tyrosyl-tRNA synthetase 2, mitochondrial (YARS2), Equus caballus [ENSECAP00000009036]

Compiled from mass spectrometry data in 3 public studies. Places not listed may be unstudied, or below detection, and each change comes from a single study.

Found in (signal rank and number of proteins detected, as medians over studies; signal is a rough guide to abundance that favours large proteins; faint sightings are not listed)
- left atrium | #1100 of 3100 (3 studies, 870 to 1700)
- right atrium | #1400 of 3900 (2 studies, 1200 to 1600)
- left ventricle | #1400 of 3600 (2 studies, 1100 to 1700)
- right ventricle | #1600 of 4600 (1 study)